== PE 18:3_18:3 ==

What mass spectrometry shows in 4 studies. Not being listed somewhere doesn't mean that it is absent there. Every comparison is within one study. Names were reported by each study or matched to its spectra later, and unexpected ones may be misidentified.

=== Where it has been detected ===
aerial parts (Arabidopsis thaliana) — 1 study
shoot (Arabidopsis thaliana) — 1 study
skeletal muscle (Danio rerio) — 1 study
head (Drosophila melanogaster) — 1 study
fruit (Fragaria x ananassa) — 1 study
leaf (Lactuca sativa) — 1 study
leaf (Ocimum basilicum) — 1 study
aerial parts (Oryza sativa) — 1 study
fruit (Solanum lycopersicum) — 1 study
aerial parts (Solanum melongena) — 1 study